plekha6 (pleckstrin homology domain containing, family A member 6) in Danio rerio

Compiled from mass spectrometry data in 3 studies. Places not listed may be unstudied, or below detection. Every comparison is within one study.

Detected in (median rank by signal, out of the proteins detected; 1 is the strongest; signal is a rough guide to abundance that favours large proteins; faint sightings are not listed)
- liver; #1300 of 5200 (1 study)
- ventricle; #1800 of 5000 (1 study)
- atrium; #2000 of 5300 (1 study)
- embryo; #3900 of 7700 (1 study)